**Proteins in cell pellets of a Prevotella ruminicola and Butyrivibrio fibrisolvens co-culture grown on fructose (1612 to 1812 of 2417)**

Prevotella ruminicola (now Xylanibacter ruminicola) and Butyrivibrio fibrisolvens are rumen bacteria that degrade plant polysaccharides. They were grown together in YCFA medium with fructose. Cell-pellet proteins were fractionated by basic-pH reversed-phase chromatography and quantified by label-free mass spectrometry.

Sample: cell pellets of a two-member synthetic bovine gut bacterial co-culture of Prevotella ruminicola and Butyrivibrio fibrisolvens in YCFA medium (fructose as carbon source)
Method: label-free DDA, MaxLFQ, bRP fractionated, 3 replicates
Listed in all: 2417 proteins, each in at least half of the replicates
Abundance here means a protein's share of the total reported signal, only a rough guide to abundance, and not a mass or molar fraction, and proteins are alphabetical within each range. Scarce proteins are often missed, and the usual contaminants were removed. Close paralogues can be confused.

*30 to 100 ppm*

| Id | Protein name | Organism |
| --- | --- | --- |
| CS4A02G296100.1 |  |  |
| CS4B02G017600.1 |  |  |
| SHH02283.1 | argininosuccinate lyase | Butyrivibrio fibrisolvens |
| SHH03514.1 | phosphate starvation-inducible protein PhoH | Butyrivibrio fibrisolvens |
| SHH04335.1 | Glycosyl hydrolases family 43 | Butyrivibrio fibrisolvens |
| SHH04490.1 | 2-phosphosulfolactate phosphatase | Butyrivibrio fibrisolvens |
| SHH06029.1 | L-lactate dehydrogenase | Butyrivibrio fibrisolvens |
| SHH06230.1 | peroxiredoxin Q/BCP | Butyrivibrio fibrisolvens |
| SHH06891.1 | hypothetical protein SAMN02745229_00142 | Butyrivibrio fibrisolvens |
| SHH14371.1 | phosphopantothenoylcysteine decarboxylase / phosphopantothenate--cysteine ligase | Butyrivibrio fibrisolvens |
| SHH42285.1 | Uncharacterized conserved protein, DUF1015 family | Butyrivibrio fibrisolvens |
| SHH42400.1 | Acyl-CoA synthetase (AMP-forming)/AMP-acid ligase II | Butyrivibrio fibrisolvens |
| SHH46371.1 | hypothetical protein SAMN02745229_00503 | Butyrivibrio fibrisolvens |
| SHH47680.1 | ribonuclease-3 | Butyrivibrio fibrisolvens |
| SHH48122.1 | tRNA (guanine37-N1)-methyltransferase | Butyrivibrio fibrisolvens |
| SHH48467.1 |  | Butyrivibrio fibrisolvens |
| SHH48930.1 | alcohol dehydrogenase | Butyrivibrio fibrisolvens |
| SHH49143.1 | methyl-accepting chemotaxis protein | Butyrivibrio fibrisolvens |
| SHH52459.1 | ATP-binding cassette, subfamily B | Butyrivibrio fibrisolvens |
| SHH53409.1 | Protein of unknown function | Butyrivibrio fibrisolvens |
| SHH55513.1 | phosphatidylserine decarboxylase | Butyrivibrio fibrisolvens |
| SHH56267.1 | tripartite ATP-independent transporter solute receptor, DctP family | Butyrivibrio fibrisolvens |
| SHH56310.1 | Response regulator containing CheY-like receiver domain and AraC-type DNA-binding domain | Butyrivibrio fibrisolvens |
| SHH56809.1 | DNA-binding transcriptional regulator, MerR family | Butyrivibrio fibrisolvens |
| SHH58089.1 | O-Glycosyl hydrolase | Butyrivibrio fibrisolvens |
| SHH66607.1 | Sugar phosphate isomerase/epimerase | Butyrivibrio fibrisolvens |
| SHH67574.1 | anti-sigma B factor antagonist | Butyrivibrio fibrisolvens |
| SHH67627.1 | Phosphoserine phosphatase | Butyrivibrio fibrisolvens |
| SHH67655.1 | beta-glucosidase | Butyrivibrio fibrisolvens |
| SHH68005.1 | DNA mismatch repair protein MutS2 | Butyrivibrio fibrisolvens |
| SHH70651.1 | hypothetical protein SAMN02745229_00885 | Butyrivibrio fibrisolvens |
| SHH82284.1 | two-component system, chemotaxis family, response regulator CheV | Butyrivibrio fibrisolvens |
| SHH83003.1 | Cysteine-rich secretory protein family protein | Butyrivibrio fibrisolvens |
| SHH83840.1 | tryptophan synthase beta chain | Butyrivibrio fibrisolvens |
| SHH84717.1 | alpha-D-xyloside xylohydrolase | Butyrivibrio fibrisolvens |
| SHH87959.1 | ribonuclease HI | Butyrivibrio fibrisolvens |
| SHH88049.1 | diguanylate cyclase (GGDEF) domain-containing protein | Butyrivibrio fibrisolvens |
| SHH92879.1 | Methyltransferase domain-containing protein | Butyrivibrio fibrisolvens |
| SHH94021.1 | Right handed beta helix region | Butyrivibrio fibrisolvens |
| SHH94768.1 | prepilin-type N-terminal cleavage/methylation domain-containing protein | Butyrivibrio fibrisolvens |
| SHI02979.1 | radical SAM additional 4Fe4S-binding SPASM domain-containing protein | Butyrivibrio fibrisolvens |
| SHI03554.1 | UDP-4-amino-4-deoxy-L-arabinose formyltransferase / UDP-glucuronic acid dehydrogenase (UDP-4-keto-hexauronic acid decarboxylating) | Butyrivibrio fibrisolvens |
| SHI03827.1 | NDP-sugar epimerase, includes UDP-GlcNAc-inverting 4,6-dehydratase FlaA1 and capsular polysaccharide biosynthesis protein EpsC | Butyrivibrio fibrisolvens |
| SHI04653.1 | replicative DNA helicase | Butyrivibrio fibrisolvens |
| SHI04682.1 | c-di-AMP phosphodiesterase, consists of a GGDEF-like and DHH domains | Butyrivibrio fibrisolvens |
| SHI05059.1 | hypothetical protein SAMN02745229_01419 | Butyrivibrio fibrisolvens |
| SHI10877.1 | hypothetical protein SAMN02745229_01451 | Butyrivibrio fibrisolvens |
| SHI11175.1 | 2-isopropylmalate synthase | Butyrivibrio fibrisolvens |
| SHI11599.1 | alpha-galactosidase | Butyrivibrio fibrisolvens |
| SHI12648.1 | Carbon starvation protein CstA | Butyrivibrio fibrisolvens |
| SHI12732.1 | Cellulose biosynthesis protein BcsQ | Butyrivibrio fibrisolvens |
| SHI12984.1 | Polysaccharide pyruvyl transferase | Butyrivibrio fibrisolvens |
| SHI15118.1 | CoA-substrate-specific enzyme activase, putative | Butyrivibrio fibrisolvens |
| SHI15921.1 | GTP pyrophosphokinase | Butyrivibrio fibrisolvens |
| SHI16050.1 | Putative transposase, YhgA-like | Butyrivibrio fibrisolvens |
| SHI16806.1 | beta-N-acetylhexosaminidase | Butyrivibrio fibrisolvens |
| SHI17437.1 | flagellar protein FliS | Butyrivibrio fibrisolvens |
| SHI17574.1 | ribosomal-protein-alanine acetyltransferase/tRNA threonylcarbamoyl adenosine modification protein YeaZ,TIGR03725 | Butyrivibrio fibrisolvens |
| SHI18591.1 | beta-glucosidase | Butyrivibrio fibrisolvens |
| SHI18848.1 | nicotinate-nucleotide--dimethylbenzimidazole phosphoribosyltransferase | Butyrivibrio fibrisolvens |
| SHI20021.1 | branched-chain amino acid transport system ATP-binding protein | Butyrivibrio fibrisolvens |
| SHI20643.1 | Protein of unknown function | Butyrivibrio fibrisolvens |
| SHI20726.1 | ribosomal protein L11 methyltransferase | Butyrivibrio fibrisolvens |
| SHI21747.1 | 2-enoate reductase | Butyrivibrio fibrisolvens |
| SHI21804.1 | Acetyltransferase (GNAT) family protein | Butyrivibrio fibrisolvens |
| SHI21856.1 | Acetyltransferase (GNAT) family protein | Butyrivibrio fibrisolvens |
| SHI22466.1 | Arsenate reductase, glutaredoxin family | Butyrivibrio fibrisolvens |
| SHI22471.1 | L-glyceraldehyde 3-phosphate reductase | Butyrivibrio fibrisolvens |
| SHI23314.1 | hypothetical protein SAMN02745229_02270 | Butyrivibrio fibrisolvens |
| SHI24066.1 | segregation and condensation protein B | Butyrivibrio fibrisolvens |
| SHI24205.1 | NAD(P)H-hydrate epimerase | Butyrivibrio fibrisolvens |
| SHI25059.1 | Acetyltransferase (GNAT) domain-containing protein | Butyrivibrio fibrisolvens |
| SHI25099.1 | Diadenosine tetraphosphate (Ap4A) hydrolase | Butyrivibrio fibrisolvens |
| SHI25113.1 | TIGR04076 family protein | Butyrivibrio fibrisolvens |
| SHI25246.1 | ATP-binding cassette, subfamily B | Butyrivibrio fibrisolvens |
| SHI25294.1 | transcriptional regulator, CarD family | Butyrivibrio fibrisolvens |
| SHI25410.1 | EDD domain protein, DegV family | Butyrivibrio fibrisolvens |
| SHI25975.1 | TatD DNase family protein | Butyrivibrio fibrisolvens |
| SHI26057.1 | CubicO group peptidase, beta-lactamase class C family | Butyrivibrio fibrisolvens |
| SHI27422.1 | protein-tyrosine phosphatase | Butyrivibrio fibrisolvens |
| SHI27649.1 |  | Butyrivibrio fibrisolvens |
| SHI27734.1 | PH domain-containing protein | Butyrivibrio fibrisolvens |
| SHI28042.1 | NUDIX domain-containing protein | Butyrivibrio fibrisolvens |
| SHI28415.1 | acetolactate synthase-1/2/3 large subunit | Butyrivibrio fibrisolvens |
| SHI28655.1 | GDSL-like Lipase/Acylhydrolase family protein | Butyrivibrio fibrisolvens |
| SHI28919.1 | putative TIM-barrel protein, nifR3 family | Butyrivibrio fibrisolvens |
| SHI29196.1 | transcriptional regulator, BadM/Rrf2 family | Butyrivibrio fibrisolvens |
| SHI29587.1 | 5'-nucleotidase /3'-nucleotidase /exopolyphosphatase | Butyrivibrio fibrisolvens |
| SHI32402.1 | hypothetical protein SAMN02745229_02905 | Butyrivibrio fibrisolvens |
| SHI33074.1 | dolichol-phosphate mannosyltransferase | Butyrivibrio fibrisolvens |
| SHI40120.1 | beta-galactosidase | Butyrivibrio fibrisolvens |
| SHI40354.1 | Trp operon repressor family | Butyrivibrio fibrisolvens |
| SHI42067.1 | 23S rRNA (cytosine1962-C5)-methyltransferase | Butyrivibrio fibrisolvens |
| SHI43823.1 | dihydroorotase | Butyrivibrio fibrisolvens |
| SHI45841.1 | hypothetical protein SAMN02745229_03113 | Butyrivibrio fibrisolvens |
| SHI48439.1 | ABC-type transport system involved in cytochrome bd biosynthesis, ATPase and permease components | Butyrivibrio fibrisolvens |
| SHI48706.1 | P-loop protein of unknown function | Butyrivibrio fibrisolvens |
| SHI49907.1 | 8-oxo-dGTP pyrophosphatase MutT, NUDIX family | Butyrivibrio fibrisolvens |
| SHI55288.1 | Trypsin-like peptidase domain-containing protein | Butyrivibrio fibrisolvens |
| SHI58378.1 | undecaprenyl diphosphate synthase | Butyrivibrio fibrisolvens |
| SHI59779.1 | 23S rRNA (cytidine1920-2'-O)/16S rRNA (cytidine1409-2'-O)-methyltransferase | Butyrivibrio fibrisolvens |
| SHI60030.1 | DNA helicase-2 / ATP-dependent DNA helicase PcrA | Butyrivibrio fibrisolvens |
| SHI73318.1 | DNA-binding transcriptional activator of the SARP family | Butyrivibrio fibrisolvens |
| SHI77873.1 | F-type H+-transporting ATPase subunit epsilon | Butyrivibrio fibrisolvens |
| SHI80624.1 | Methyl-accepting chemotaxis protein | Butyrivibrio fibrisolvens |
| SHI88663.1 | UDP-2-acetamido-2,6-beta-L-arabino-hexul-4-ose reductase | Butyrivibrio fibrisolvens |
| SHI91511.1 | Putative TM nitroreductase | Butyrivibrio fibrisolvens |
| SHI91550.1 | ABC-2 type transport system ATP-binding protein | Butyrivibrio fibrisolvens |
| SHI95455.1 | 6-phosphofructokinase 1 | Butyrivibrio fibrisolvens |
| SHI95652.1 | asparagine synthase (glutamine-hydrolysing) | Butyrivibrio fibrisolvens |
| SHI95733.1 | glutamate synthase (ferredoxin) | Butyrivibrio fibrisolvens |
| SHI96506.1 | Site-specific DNA recombinase | Butyrivibrio fibrisolvens |
| SHI97927.1 | protein of unknown function | Butyrivibrio fibrisolvens |
| SHI99331.1 | capsular exopolysaccharide family | Butyrivibrio fibrisolvens |
| SHJ01379.1 | polar amino acid transport system substrate-binding protein | Butyrivibrio fibrisolvens |
| SHJ02510.1 | zinc-ribbon domain-containing protein | Butyrivibrio fibrisolvens |
| SHJ02962.1 | Diadenosine tetraphosphate (Ap4A) hydrolase | Butyrivibrio fibrisolvens |
| SHJ06721.1 | hypothetical protein SAMN02745229_04050 | Butyrivibrio fibrisolvens |
| WP_013063050.1 | outer membrane protein assembly factor BamD |  |
| WP_013063086.1 | phospho-N-acetylmuramoyl-pentapeptide-transferase |  |
| WP_013063118.1 |  |  |
| WP_013063234.1 | F0F1 ATP synthase subunit gamma |  |
| WP_013063241.1 | ROK family protein | Prevotella ruminicola |
| WP_013063257.1 | mannose-1-phosphate guanylyltransferase | Prevotella ruminicola |
| WP_013063291.1 | tRNA (adenosine(37)-N6)-threonylcarbamoyltransferase complex dimerization subunit type 1 TsaB |  |
| WP_013063298.1 | orotidine-5'-phosphate decarboxylase |  |
| WP_013063306.1 | diaminopimelate epimerase | Prevotella ruminicola |
| WP_013063313.1 | hypothetical protein | Prevotella ruminicola |
| WP_013063366.1 | polysaccharide hydrolase-like protein | Prevotella ruminicola |
| WP_013063373.1 | carbamoyl-phosphate synthase (glutamine-hydrolyzing) large subunit | Prevotella ruminicola |
| WP_013063490.1 | hypothetical protein | Prevotella ruminicola |
| WP_013063527.1 | adenine phosphoribosyltransferase |  |
| WP_013063544.1 | acetylglutamate kinase | Prevotella ruminicola |
| WP_013063552.1 | glycosyl hydrolase family 3 | Prevotella ruminicola |
| WP_013063674.1 | DUF5110 domain-containing protein | Prevotella ruminicola |
| WP_013063720.1 | 3-deoxy-D-manno-octulosonate 8-phosphate phosphatase |  |
| WP_013063748.1 | UDP-glucose/GDP-mannose dehydrogenase family protein | Prevotella ruminicola |
| WP_013063768.1 | HAMP domain-containing histidine kinase | Prevotella ruminicola |
| WP_013063871.1 | hypothetical protein |  |
| WP_013063875.1 | thymidine kinase |  |
| WP_013063905.1 | peptidylprolyl isomerase | Prevotella ruminicola |
| WP_013063941.1 | DUF2207 domain-containing protein | Prevotella ruminicola |
| WP_013063972.1 | glycine cleavage system aminomethyltransferase GcvT |  |
| WP_013064145.1 | TIGR03905 family TSCPD domain-containing protein |  |
| WP_013064201.1 | polyprenyl synthetase family protein | Prevotella ruminicola |
| WP_013064249.1 | acetylornithine carbamoyltransferase | Prevotella ruminicola |
| WP_013064325.1 | response regulator transcription factor |  |
| WP_013064343.1 | ketoacyl-ACP synthase III |  |
| WP_013064368.1 | ATP-binding cassette domain-containing protein | Prevotella ruminicola |
| WP_013064404.1 | HD domain-containing protein |  |
| WP_013064555.1 | carboxylating nicotinate-nucleotide diphosphorylase |  |
| WP_013064604.1 | nucleotidyltransferase | Prevotella ruminicola |
| WP_013064615.1 | SDR family oxidoreductase |  |
| WP_013064675.1 | DUF4842 domain-containing protein | Prevotella ruminicola |
| WP_013064710.1 | M18 family aminopeptidase | Prevotella ruminicola |
| WP_013064740.1 | DUF4922 domain-containing protein | Prevotella ruminicola |
| WP_013064783.1 | glycosyl hydrolase | Prevotella ruminicola |
| WP_013064828.1 | cupin domain-containing protein |  |
| WP_013064836.1 | anaerobic ribonucleoside triphosphate reductase | Prevotella ruminicola |
| WP_013064884.1 | asparagine--tRNA ligase |  |
| WP_013064919.1 | formate-dependent phosphoribosylglycinamide formyltransferase | Prevotella ruminicola |
| WP_013064951.1 | UDP-N-acetylglucosamine 1-carboxyvinyltransferase | Prevotella ruminicola |
| WP_013065058.1 | cell division protein FtsA |  |
| WP_013065089.1 | family 20 glycosylhydrolase | Prevotella ruminicola |
| WP_013065312.1 | efflux RND transporter periplasmic adaptor subunit | Prevotella ruminicola |
| WP_013065317.1 | bifunctional methylenetetrahydrofolate dehydrogenase/methenyltetrahydrofolate cyclohydrolase FolD | Prevotella ruminicola |
| WP_013065474.1 | peptidylprolyl isomerase |  |
| WP_013065480.1 | phosphatidylinositol-4-phosphate 5-kinase |  |
| WP_013065482.1 | 16S rRNA (cytidine(1402)-2'-O)-methyltransferase |  |
| WP_013065489.1 | tryptophan--tRNA ligase | Prevotella ruminicola |
| WP_013065525.1 | SGNH/GDSL hydrolase family protein | Prevotella ruminicola |
| WP_013065552.1 | hypothetical protein | Prevotella ruminicola |
| WP_013065587.1 | glutamine synthetase | Prevotella ruminicola |
| WP_013065658.1 | family 43 glycosylhydrolase | Prevotella ruminicola |
| WP_013065691.1 | hypothetical protein | Prevotella ruminicola |
| WP_013065715.1 | tRNA 2-thiouridine(34) synthase MnmA | Prevotella ruminicola |
| WP_013065727.1 | 3-isopropylmalate dehydrogenase |  |
| WP_028907713.1 | hypothetical protein | Prevotella ruminicola |
| WP_028912316.1 | cupin domain-containing protein |  |
| WP_033150612.1 | deoxyribose-phosphate aldolase |  |
| WP_033150833.1 | Crp/Fnr family transcriptional regulator |  |
| WP_033151271.1 | DUF4861 domain-containing protein |  |
| WP_041385469.1 | ATP-dependent metallopeptidase FtsH/Yme1/Tma family protein | Prevotella ruminicola |
| WP_041385473.1 | S9 family peptidase | Prevotella ruminicola |
| WP_041385494.1 | hypothetical protein | Prevotella ruminicola |
| WP_041385512.1 | hypothetical protein | Prevotella ruminicola |
| WP_041385584.1 | dihydroorotate dehydrogenase electron transfer subunit | Prevotella ruminicola |
| WP_041385657.1 | family 10 glycosylhydrolase | Prevotella ruminicola |
| WP_041385775.1 | hypothetical protein | Prevotella ruminicola |
| WP_041385900.1 | nucleoside triphosphate pyrophosphohydrolase | Prevotella ruminicola |
| WP_041386157.1 | DUF4923 family protein |  |
| WP_041386690.1 | aminotransferase class I/II-fold pyridoxal phosphate-dependent enzyme | Prevotella ruminicola |
| WP_041386771.1 | S9 family peptidase | Prevotella ruminicola |
| WP_049769140.1 | hypothetical protein | Prevotella ruminicola |
| WP_049769224.1 | S41 family peptidase | Prevotella ruminicola |
| WP_080517161.1 | DUF1254 domain-containing protein | Prevotella ruminicola |
| WP_080517203.1 | SusF/SusE family outer membrane protein | Prevotella ruminicola |
| WP_080517224.1 | transglycosylase | Prevotella ruminicola |
| WP_143040020.1 | hypothetical protein | Prevotella ruminicola |
| WP_143040085.1 | DUF5110 domain-containing protein | Prevotella ruminicola |
| WP_143040094.1 | xanthan lyase | Prevotella ruminicola |